**Acmsd (2-amino-3-carboxymuconate-6-semialdehyde decarboxylase) in Mus musculus**

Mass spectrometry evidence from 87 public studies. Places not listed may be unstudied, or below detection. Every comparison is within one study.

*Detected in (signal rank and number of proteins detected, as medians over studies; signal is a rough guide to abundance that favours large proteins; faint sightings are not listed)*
kidney; #1400 of 5100 (25 studies, middle half 1100 to 2000)
kidney tubules; #2000 of 6100 (2 studies, 1400 to 2500)
kidney cortex; #1100 of 1700 (1 study)
urine; #1300 of 2000 (1 study)
hepatocytes; #2500 of 5800 (2 studies)
liver; #2400 of 5300 (54 studies, middle half 1900 to 2900)
primary hepatocytes; #2700 of 4900 (2 studies, 2500 to 2900)
glomerulus; #3200 of 6300 (3 studies, 2800 to 4100)

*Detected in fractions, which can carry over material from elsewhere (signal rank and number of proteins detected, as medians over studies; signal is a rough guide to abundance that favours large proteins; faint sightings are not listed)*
kidney, nuclear extract; #1300 of 7200 (1 study)

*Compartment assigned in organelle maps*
cytoplasm; liver

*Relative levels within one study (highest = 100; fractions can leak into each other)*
kidney 100
kidney 100, liver 71, brain 15
kidney 100, liver 12

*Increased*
4 weeks vs 1 week of age [kidney of C57BL/6J mice]: 7.9-fold (n=10)
hepatocyte Tsc1 knockout vs wild type [livers of adult female mice after 24 h fasting]: 1.4-fold (n=4)
hepatocyte Tsc1 knockout with RagA GTP vs wild type [livers of adult female mice after 24 h fasting]: 3.3-fold (n=4)
liver-specific Lonp1 knockout vs wild type [liver of mice]: 1.7-fold (n=3)
cold (5 °C) vs thermoneutral (30 °C), 3 weeks [liver of male C57BL/6J mice]: 3.6-fold (n=8)
arachidonic acid-rich ARASCO oil diet vs standard HFFC diet, in Faah S268D knock-in mice [liver of adult mice fed a high-fat, high-fructose, high-cholesterol (HFFC) diet]: 1.7-fold (n=7)
long-acting glucagon analogue vs vehicle, chow diet [liver of mice]: 13-fold (n=4)
partial hepatectomy vs control [liver of mice]: 2.3-fold (n=7)
treadmill exercise training vs sedentary, both on a high-fat diet [liver of mice]: 2.7-fold (n=8)

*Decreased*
liver-specific Uox knockout vs control [kidney of mice with hepatocyte-specific Uox deletion and control mice]: 1.5-fold (n=6)
CDAHFD vs regular chow [liver of mice]: 2.4-fold (n=6)
high-fat diet vs chow diet, both vehicle-treated [liver tissue of adult male C57BL/6N mice on a high-fat diet vs liver tissue of adult male C57BL/6N mice on a chow diet]: 2.9-fold (n=3)
hepatocyte GR knockout vs GFP control, fed at zeitgeber time 18 [liver of adult Nr3c1 fl/fl mice]: 1.8-fold (n=6)
advanced NASH (fibrotic) vs normal [liver of mice]: 2.1-fold (n=8)
C26 tumour-bearing cachexia vs PBS control, both vehicle-treated [liver of adult male CD2F1 mice]: 2.6-fold (n=4)
high-fat diet vs low-fat diet [liver of mice]: 2-fold (n=5)
high-fat diet vs normal chow diet [liver of mice]: 2.7-fold (n=8)

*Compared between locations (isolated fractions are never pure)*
kidney vs brain [Mus musculus]: 6.7-fold higher (n=2)
kidney vs liver, ZT4 [Mus musculus nuclear extract]: 3.3-fold higher (n=3)
kidney vs liver, ZT7 [Mus musculus nuclear extract]: 2.8-fold higher (n=3)
kidney vs liver, ZT10 [Mus musculus nuclear extract]: 2.2-fold higher (n=3)
liver vs brain [Mus musculus]: 4.8-fold higher (n=2)
lung vs kidney [Mus musculus]: quantified only in kidney (n=3)
lung vs liver, ZT7 [Mus musculus nuclear extract]: quantified only in Liver ZT7 (n=3)
lung vs liver, ZT10 [Mus musculus nuclear extract]: quantified only in Liver ZT10 (n=3)